# Hydroxysteroid 17-beta dehydrogenase 10 (HSD17B10) in Sus scrofa [K7GP28]

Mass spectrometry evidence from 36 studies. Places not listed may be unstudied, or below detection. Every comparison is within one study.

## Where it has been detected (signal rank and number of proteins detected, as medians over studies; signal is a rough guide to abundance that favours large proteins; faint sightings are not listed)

- left ventricle — #140 of 5000 (1 study)
- liver — #120 of 3700 (2 studies, 93 to 140)
- left atrium — #160 of 5200 (1 study)
- right ventricle — #160 of 5000 (1 study)
- glomerulus — #85 of 1400 (1 study)
- kidney — #140 of 3300 (1 study)
- right atrium — #180 of 5200 (1 study)
- heart left ventricle — #150 of 2400 (2 studies, 150 to 160)
- heart — #160 of 2400 (1 study)
- pancreas — #270 of 6000 (1 study)
- cerebral cortex — #280 of 4600 (1 study)
- pituitary gland — #330 of 6400 (1 study)
- caudate nucleus — #350 of 5100 (1 study)
- anterior pituitary cells — #440 of 6400 (1 study)
- granulosa cells — #380 of 3700 (2 studies, 130 to 630)
- sperm — #260 of 1700 (1 study)
- bladder urothelium — #160 of 490 (1 study)
- longissimus dorsi muscle — #530 of 5100 (1 study)
- sperm — #320 of 1500 (2 studies, 260 to 370)
- peripheral blood mononuclear cells — #460 of 2800 (1 study)
- lung — #570 of 4200 (2 studies, 490 to 650)
- lung — #490 of 2800 (2 studies, 420 to 560)
- airway leukocytes — #470 of 2400 (1 study)
- lung lower lobe — #560 of 3200 (1 study)
- skeletal muscle — #450 of 1900 (2 studies, 380 to 520)
- lung upper lobe — #590 of 2900 (1 study)
- stomach pylorus — #600 of 3000 (1 study)
- distal colon — #630 of 3200 (1 study)
- breast — #540 of 2200 (1 study)
- duodenum — #700 of 3500 (1 study)
- IPEC-J2 cells (Sus scrofa with Salmonella enterica) — #560 of 2100 (1 study)
- IPEC-J2 cells — #570 of 2000 (1 study)
- stomach fundus — #620 of 2400 (1 study)
- artery — #620 of 2100 (1 study)
- cecum — #810 of 3500 (1 study)
- endometrium — #990 of 5100 (1 study)
- jejunum — #830 of 3500 (1 study)
- jejunum (Sus scrofa domesticus with Porcine epidemic diarrhea virus) — #540 of 1300 (1 study)
- jejunum — #550 of 1300 (1 study)
- ileum — #990 of 3300 (1 study)
- proximal colon — #1100 of 3500 (1 study)
- oocytes — #840 of 1700 (1 study)

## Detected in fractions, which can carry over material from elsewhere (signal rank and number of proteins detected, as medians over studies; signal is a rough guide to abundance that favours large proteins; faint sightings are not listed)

- liver, microsomes — #63 of 1600 (1 study)
- stomach, decellularized extracellular matrix — #79 of 660 (1 study)
- liver, cytosol — #190 of 1300 (1 study)
- heart, extracellular matrix — #130 of 530 (1 study)
- stomach, extracellular matrix — #140 of 560 (1 study)
- liver, microsomes — #340 of 1800 (1 study)
- kidney, cytosol — #380 of 1600 (1 study)
- artery, decellularized extracellular matrix — #520 of 2400 (1 study)

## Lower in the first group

- Duchenne muscular dystrophy model (DMD exon 52 deletion) vs wild type — skeletal muscle (tibialis cranialis) of 3.5-month-old pigs — 1.5-fold (n=3)